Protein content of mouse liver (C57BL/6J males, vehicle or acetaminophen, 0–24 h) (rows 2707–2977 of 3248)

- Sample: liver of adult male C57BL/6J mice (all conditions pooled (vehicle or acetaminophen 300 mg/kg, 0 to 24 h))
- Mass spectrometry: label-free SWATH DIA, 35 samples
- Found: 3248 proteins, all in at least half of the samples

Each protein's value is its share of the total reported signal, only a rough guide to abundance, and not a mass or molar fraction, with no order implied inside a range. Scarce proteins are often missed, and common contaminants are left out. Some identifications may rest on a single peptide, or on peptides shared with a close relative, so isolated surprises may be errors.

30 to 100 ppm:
Gene name	Protein id	Protein
Abcc3	B2RX12	ATP-binding cassette sub-family C member 3
Acmsd	Q8R519	2-amino-3-carboxymuconate-6-semialdehyde decarboxylase
Ccdc51	Q3URS9	Mitochondrial potassium channel
Cdc37l1	Q9CZP7	Hsp90 co-chaperone Cdc37-like 1
Cdv3	Q4VAA2	Protein CDV3
Cisd3	B1AR13	CDGSH iron-sulfur domain-containing protein 3, mitochondrial
Clint1	Q99KN9	Clathrin interactor 1
Cog3	Q8CI04	Conserved oligomeric Golgi complex subunit 3
Col4a1	P02463	Collagen alpha-1(IV) chain
Csnk2b	P67871	Casein kinase II subunit beta
Cutc	Q9D8X1	Copper homeostasis protein cutC homolog
Eps8l2	Q99K30	Epidermal growth factor receptor kinase substrate 8-like protein 2
Flnc	Q8VHX6	Filamin-C
Fndc3a	Q8BX90	Fibronectin type-III domain-containing protein 3A
G6pc1	P35576	Glucose-6-phosphatase catalytic subunit 1
Galns	Q571E4	N-acetylgalactosamine-6-sulfatase
Gns	Q8BFR4	N-acetylglucosamine-6-sulfatase
Gpat4	Q8K2C8	Glycerol-3-phosphate acyltransferase 4
Gpd1l	Q3ULJ0	Glycerol-3-phosphate dehydrogenase 1-like protein
Gps1	Q99LD4	COP9 signalosome complex subunit 1
Habp4	Q9JKS5	Intracellular hyaluronan-binding protein 4
Hsd17b8	P50171	(3R)-3-hydroxyacyl-CoA dehydrogenase
Itpr1	P11881	Inositol 1,4,5-trisphosphate-gated calcium channel ITPR1
Lin7a	Q8JZS0	Protein lin-7 homolog A
Lrba	Q9ESE1	Lipopolysaccharide-responsive and beige-like anchor protein
Moxd2	Q7TT41	DBH-like monooxygenase protein 2
Mrpl13	Q9D1P0	Large ribosomal subunit protein uL13m
Mrpl55	Q9CZ83	Large ribosomal subunit protein mL55
Mtmr9	Q9Z2D0	Myotubularin-related protein 9
Mtx1	P47802	Metaxin-1
Naalad2	Q9CZR2	N-acetylated-alpha-linked acidic dipeptidase 2
Nif3l1	Q9EQ80	NIF3-like protein 1
Numb	Q9QZS3	Protein numb homolog
Ola1	Q9CZ30	Obg-like ATPase 1
Pcmt1	P23506	Protein-L-isoaspartate(D-aspartate) O-methyltransferase
Pf4	Q9Z126	Platelet factor 4
Phyhd1	Q9DB26	Phytanoyl-CoA dioxygenase domain-containing protein 1
Pithd1	Q8BWR2	PITH domain-containing protein 1
Pmpca	Q9DC61	Mitochondrial-processing peptidase subunit alpha
Ppox	P51175	Protoporphyrinogen oxidase
Ranbp10	Q6VN19	Ran-binding protein 10
Rbm4/Rbm4b	Q8C7Q4	RNA-binding protein 4
Ric8a	Q3TIR3	Chaperone Ric-8A
Scoc	Q78YZ6	Short coiled-coil protein
Sdr42e1	Q9D665	Short-chain dehydrogenase/reductase family 42E member 1
Sf3b5	Q923D4	Splicing factor 3B subunit 5
Srpk2	O54781	SRSF protein kinase 2
Stk11	Q9WTK7	Serine/threonine-protein kinase STK11
Stt3a	P46978	Dolichyl-diphosphooligosaccharide--protein glycosyltransferase subunit STT3A
Sun2	Q8BJS4	SUN domain-containing protein 2
Syk	P48025	Tyrosine-protein kinase SYK
Tmed2	Q9R0Q3	Transmembrane emp24 domain-containing protein 2
Tmed7	D3YZZ5	Transmembrane p24-trafficking protein 7
Trappc11	B2RXC1	Trafficking protein particle complex subunit 11
Trim44	Q9QXA7	Tripartite motif-containing protein 44
Tstd1	E9PY03	Thiosulfate sulfurtransferase (rhodanese)-like domain-containing 1
Wdr12	Q9JJA4	Ribosome biogenesis protein WDR12
Zc3h18	Q0P678	Zinc finger CCCH domain-containing protein 18
Znf638	Q61464	Zinc finger protein 638
Zng1	Q8VEH6	Zinc-regulated GTPase metalloprotein activator 1

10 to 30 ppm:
Gene name	Accession	Protein name
Aak1	Q3UHJ0	AP2-associated protein kinase 1
Acy3	Q91XE4	N-acyl-aromatic-L-amino acid amidohydrolase (carboxylate-forming)
Adck1	Q9D0L4	AarF domain-containing protein kinase 1
Alg11	Q3TZM9	GDP-Man:Man(3)GlcNAc(2)-PP-Dol alpha-1,2-mannosyltransferase
Alg5	Q9DB25	Dolichyl-phosphate beta-glucosyltransferase
Alox12	P39655	Polyunsaturated fatty acid lipoxygenase ALOX12
Araf	P04627	Serine/threonine-protein kinase A-Raf
Arhgap18	Q8K0Q5	Rho GTPase-activating protein 18
Atg7	Q9D906	Ubiquitin-like modifier-activating enzyme ATG7
Atp6v1h	Q8BVE3	V-type proton ATPase subunit H
Bcas3	Q8CCN5	BCAS3 microtubule associated cell migration factor
Bles03	Q8VD62	UPF0696 protein C11orf68 homolog
Bms1	Q6PGF5	BMS1 homolog, ribosome assembly protein (Yeast)
Bnip3l	Q9Z2F7	BCL2/adenovirus E1B 19 kDa protein-interacting protein 3-like
Brcc3	P46737	Lys-63-specific deubiquitinase BRCC36
Cars2	Q8BYM8	Probable cysteine--tRNA ligase, mitochondrial
Cc2d1b	Q8BRN9	Coiled-coil and C2 domain-containing protein 1B
Cd1d1	P11609	Antigen-presenting glycoprotein CD1d1
Cd81	P35762	CD81 antigen
Cdk11b	P24788	Cyclin-dependent kinase 11B
Chchd2	Q9D1L0	Coiled-coil-helix-coiled-coil-helix domain-containing protein 2
Ciao3	Q7TMW6	Cytosolic iron-sulfur assembly component 3
Cib1	Q9Z0F4	Calcium and integrin-binding protein 1
Cimip2a	Q9D4K5	Ciliary microtubule inner protein 2A
Cisd2	Q9CQB5	CDGSH iron-sulfur domain-containing protein 2
Cops3	O88543	COP9 signalosome complex subunit 3
Cops5	O35864	COP9 signalosome complex subunit 5
Coq9	Q8K1Z0	Ubiquinone biosynthesis protein COQ9, mitochondrial
Crlf3	Q9Z2L7	Cytokine receptor-like factor 3
Csk	P41241	Tyrosine-protein kinase CSK
Ctnnbl1	Q9CWL8	Beta-catenin-like protein 1
Cwc15	Q9JHS9	Spliceosome-associated protein CWC15 homolog
Cybb	Q61093	NADPH oxidase 2
Cyp2c67	Q569X9	Cytochrome P450, family 2, subfamily c, polypeptide 67
Ddx18	Q8K363	ATP-dependent RNA helicase DDX18
Ddx20	Q9JJY4	Probable ATP-dependent RNA helicase DDX20
Ddx3x	Q62167	ATP-dependent RNA helicase DDX3X
Denr	Q9CQJ6	Density-regulated protein
Dgat1	Q9Z2A7	Diacylglycerol O-acyltransferase 1
Dhrs7	Q9CXR1	Dehydrogenase/reductase SDR family member 7
Dhx36	Q8VHK9	ATP-dependent DNA/RNA helicase DHX36
Diaph2	O70566	Protein diaphanous homolog 2
Dnajc8	Q6NZB0	DnaJ homolog subfamily C member 8
Dock4	P59764	Dedicator of cytokinesis protein 4
Dpp7	Q9ET22	Dipeptidyl peptidase 2
Ebag9	Q9D0V7	Receptor-binding cancer antigen expressed on SiSo cells
Ecm1	Q61508	Extracellular matrix protein 1
Eif1a/Eif1ax	Q60872	Eukaryotic translation initiation factor 1A
Eif3m	Q99JX4	Eukaryotic translation initiation factor 3 subunit M
Ergic1	Q9DC16	Endoplasmic reticulum-Golgi intermediate compartment protein 1
Errfi1	Q99JZ7	ERBB receptor feedback inhibitor 1
F13a1	Q8BH61	Coagulation factor XIII A chain
Fads2	Q9Z0R9	Acyl-CoA 6-desaturase
Faf2	Q3TDN2	FAS-associated factor 2
Fam20c	Q5MJS3	Extracellular serine/threonine protein kinase FAM20C
Fam210a	Q8BGY7	Protein FAM210A
Fcho2	Q3UQN2	F-BAR domain only protein 2
Fer	P70451	Tyrosine-protein kinase Fer
Fis1	Q9CQ92	Mitochondrial fission 1 protein
Fn3k	Q9ER35	Fructosamine-3-kinase
Frmd8	Q3UFK8	FERM domain-containing protein 8
Fscn1	Q61553	Fascin
Fus	P56959	RNA-binding protein FUS
G6pdx	Q00612	Glucose-6-phosphate 1-dehydrogenase X
Galt	Q03249	Galactose-1-phosphate uridylyltransferase
Gbp6	A0A0G2JDV3	Guanylate-binding protein 6
Gcc1	Q9D4H2	GRIP and coiled-coil domain-containing protein 1
Gde1	Q9JL56	Glycerophosphodiester phosphodiesterase 1
Gfm2	Q8R2Q4	Ribosome-releasing factor 2, mitochondrial
Gfra1	P97785	GDNF family receptor alpha-1
Ggact	Q923B0	Gamma-glutamylaminecyclotransferase
Gna13	P27601	Guanine nucleotide-binding protein subunit alpha-13
Golga5	Q9QYE6	Golgin subfamily A member 5
Gphn	Q8BUV3	Gephyrin
Gprin3	Q8BWS5	G protein-regulated inducer of neurite outgrowth 3
Gsdmd	Q9D8T2	Gasdermin-D
Gtpbp6	Q3U6U5	Putative GTP-binding protein 6
Hax1	O35387	HCLS1-associated protein X-1
Hbs1l	Q69ZS7	HBS1-like protein
Herc4	Q6PAV2	Probable E3 ubiquitin-protein ligase HERC4
Hmgb2	P30681	High mobility group protein B2
Hnf1a	P22361	Hepatocyte nuclear factor 1-alpha
Hp1bp3	Q3TEA8	Heterochromatin protein 1-binding protein 3
Htatsf1	Q8BGC0	17S U2 SnRNP complex component HTATSF1
Ibtk	Q6ZPR6	Inhibitor of Bruton tyrosine kinase
Ighv1-31	A0A075B5V1	Immunoglobulin heavy variable 1-31
Ilvbl	Q8BU33	2-hydroxyacyl-CoA lyase 2
Inpp5b	Q8K337	Type II inositol 1,4,5-trisphosphate 5-phosphatase
IntS13	Q8QZV7	Integrator complex subunit 13
Itih3	Q61704	Inter-alpha-trypsin inhibitor heavy chain H3
Itpa	Q9D892	Inosine triphosphate pyrophosphatase
Kif23	E9Q5G3	Kinesin-like protein KIF23
Kpna2	P52293	Importin subunit alpha-1
Lamtor3	O88653	Ragulator complex protein LAMTOR3
Larp4b	Q6A0A2	La-related protein 4B
Lclat1	Q3UN02	Lysocardiolipin acyltransferase 1
Ldah	Q8BVA5	Lipid droplet-associated hydrolase
Ldlrap1	Q8C142	Low density lipoprotein receptor adapter protein 1
Llgl1	Q80Y17	Lethal(2) giant larvae protein homolog 1
Lpin2	Q99PI5	Phosphatidate phosphatase LPIN2
Manba	Q8K2I4	Beta-mannosidase
Marcks	P26645	Myristoylated alanine-rich C-kinase substrate
Mcat	Q8R3F5	Malonyl-CoA-acyl carrier protein transacylase, mitochondrial
Mdc1	Q5PSV9	Mediator of DNA damage checkpoint protein 1
Mpdu1	Q9R0Q9	Mannose-P-dolichol utilization defect 1 protein
Mpi	Q924M7	Mannose-6-phosphate isomerase
Mrps21	P58059	Small ribosomal subunit protein bS21m
Mrto4	Q9D0I8	mRNA turnover protein 4 homolog
Mta1	Q8K4B0	Metastasis-associated protein MTA1
Mtatp6	P00848	ATP synthase F(0) complex subunit a
Mtmr10	Q7TPM9	Myotubularin-related protein 10
Naa10	Q9QY36	N-alpha-acetyltransferase 10
Nat10	Q8K224	RNA cytidine acetyltransferase
Nat8f2	Q8CHQ9	N-acetyltransferase family 8 member 2
Ndufaf1	Q9CWX2	Complex I intermediate-associated protein 30, mitochondrial
Ndufaf2	Q59J78	NADH dehydrogenase [ubiquinone] 1 alpha subcomplex assembly factor 2
Ndufb11	O09111	NADH dehydrogenase [ubiquinone] 1 beta subcomplex subunit 11, mitochondrial
Ndufb8	Q9D6J5	NADH dehydrogenase [ubiquinone] 1 beta subcomplex subunit 8, mitochondrial
Nfic/Nfix	P70255	Nuclear factor 1 C-type
Nipsnap2	O55126	Protein NipSnap homolog 2
Noa1	Q9JJG9	Nitric oxide-associated protein 1
Nrbp1	Q99J45	Nuclear receptor-binding protein
Nrn1	Q8CFV4	Neuritin
Nudt16	Q6P3D0	U8 snoRNA-decapping enzyme
Nup155	Q99P88	Nuclear pore complex protein Nup155
Ogfr	Q99PG2	Opioid growth factor receptor
Optn	Q8K3K8	Optineurin
Osbpl9	A2A8Z1	Oxysterol-binding protein-related protein 9
Ostf1	Q62422	Osteoclast-stimulating factor 1
Oxsr1	Q6P9R2	Serine/threonine-protein kinase OSR1
Pafah1b2	Q61206	Platelet-activating factor acetylhydrolase IB subunit alpha2
Pafah2	Q8VDG7	Platelet-activating factor acetylhydrolase 2, cytoplasmic
Paxbp1	P58501	PAX3- and PAX7-binding protein 1
Pds5a	Q6A026	Sister chromatid cohesion protein PDS5 homolog A
Pea15	Q62048	Astrocytic phosphoprotein PEA-15
Pemt	Q61907	Phosphatidylethanolamine N-methyltransferase
Pex10	B1AUE5	Peroxisome biogenesis factor 10
Pfdn6	Q03958	Prefoldin subunit 6
Phf2	Q9WTU0	Lysine-specific demethylase PHF2
Pir	Q9D711	Pirin
Plcb1	Q9Z1B3	1-phosphatidylinositol 4,5-bisphosphate phosphodiesterase beta-1
Ppl	Q9R269	Periplakin
Ppm1g	Q61074	Protein phosphatase 1G
Ppp1ca	P62137	Serine/threonine-protein phosphatase PP1-alpha catalytic subunit
Ppp3ca	P63328	Protein phosphatase 3 catalytic subunit alpha
Ppp4c	P97470	Serine/threonine-protein phosphatase 4 catalytic subunit
Prkab1	Q9R078	5'-AMP-activated protein kinase subunit beta-1
Ptcd1	Q8C2E4	Pentatricopeptide repeat-containing protein 1, mitochondrial
Ptpn11	P35235	Tyrosine-protein phosphatase non-receptor type 11
Pygb	Q8CI94	Glycogen phosphorylase, brain form
Ralgapa2	A3KGS3	Ral GTPase-activating protein subunit alpha-2
Rap1a	P62835	Ras-related protein Rap-1A
Rap1gds1	E9Q912	Rap1 GTPase-GDP dissociation stimulator 1
Rarres2	Q9DD06	Retinoic acid receptor responder protein 2
Rbbp6	P97868	E3 ubiquitin-protein ligase RBBP6
Rbck1	Q9WUB0	RanBP-type and C3HC4-type zinc finger-containing protein 1
Rbm14	Q8C2Q3	RNA-binding protein 14
Rbm3	O89086	RNA-binding protein 3
Reps2	Q80XA6	RalBP1-associated Eps domain-containing protein 2
Rex1bd	Q9CYZ6	Required for excision 1-B domain-containing protein
Rfc5	Q9D0F6	Replication factor C subunit 5
Rmnd1	Q8CI78	Required for meiotic nuclear division protein 1 homolog
Rps27	Q6ZWU9	Small ribosomal subunit protein eS27
Rxra	P28700	Retinoic acid receptor RXR-alpha
Samhd1	Q60710	Deoxynucleoside triphosphate triphosphohydrolase SAMHD1
Scrn3	Q3TMH2	Secernin-3
Selenoo	Q9DBC0	Protein adenylyltransferase SelO, mitochondrial
Sepsecs	Q6P6M7	O-phosphoseryl-tRNA(Sec) selenium transferase
Sipa1	P46062	Signal-induced proliferation-associated protein 1
Skic8	Q9ERF3	Superkiller complex protein 8
Slc25a46	Q9CQS4	Mitochondrial outer membrane protein SLC25A46
Slc6a12	P31651	Sodium- and chloride-dependent betaine transporter
Smarca4/Smarca2	Q3TKT4	SWI/SNF-related matrix-associated actin-dependent regulator of chromatin subfamily A member 4
Smu1	Q3UKJ7	WD40 repeat-containing protein SMU1
Snx18	Q91ZR2	Sorting nexin-18
Soat2	O88908	Sterol O-acyltransferase 2
Spg7	Q3ULF4	Mitochondrial inner membrane m-AAA protease component paraplegin
Sphk2	Q9JIA7	Sphingosine kinase 2
Sptlc2	P97363	Serine palmitoyltransferase 2
Stradb	Q8K4T3	STE20-related kinase adapter protein beta
Stxbp2	Q64324	Syntaxin-binding protein 2
Sult5a1	Q91X36	Sulfotransferase
Sympk	Q80X82	Symplekin
Synpo	Q8CC35	Synaptopodin
Tap1	P21958	Antigen peptide transporter 1
Tbc1d13	Q8R3D1	TBC1 domain family member 13
Tbc1d17	Q8BYH7	TBC1 domain family member 17
Tfam	P40630	Transcription factor A, mitochondrial
Tgfbrap1	Q3UR70	Transforming growth factor-beta receptor-associated protein 1
Timm22	Q9CQ85	Mitochondrial import inner membrane translocase subunit Tim22
Tm6sf2	Q8R1J1	Transmembrane 6 superfamily member 2
Tmed4	Q8R1V4	Transmembrane emp24 domain-containing protein 4
Tmem201	A2A8U2	Transmembrane protein 201
Tom1	O88746	Target of Myb1 membrane trafficking protein
Tpd52l2	Q9CYZ2	Tumor protein D54
Tradd	Q3U0V2	Tumor necrosis factor receptor type 1-associated DEATH domain protein
Trim56	Q80VI1	E3 ubiquitin-protein ligase TRIM56
Trip11	E9Q512	Thyroid hormone receptor interactor 11
Tstd3	Q9D0B5	Thiosulfate sulfurtransferase/rhodanese-like domain-containing protein 3
Txlng	Q8BHN1	Gamma-taxilin
Tyw1	Q8BJM7	S-adenosyl-L-methionine-dependent tRNA 4-demethylwyosine synthase TYW1
U2af1	Q9D883	Splicing factor U2AF 35 kDa subunit
Uba5	Q8VE47	Ubiquitin-like modifier-activating enzyme 5
Ube4a	E9Q735	Ubiquitin conjugation factor E4 A
Uqcrh	P99028	Cytochrome b-c1 complex subunit 6, mitochondrial
Wasf2	Q8BH43	Actin-binding protein WASF2
Wipf2	Q6PEV3	WAS/WASL-interacting protein family member 2
Yipf6	Q8BR70	Protein YIPF6
Yrdc	Q3U5F4	Threonylcarbamoyl-AMP synthase
Znf326	O88291	DBIRD complex subunit ZNF326
Zswim8	Q3UHH1	Zinc finger SWIM domain-containing protein 8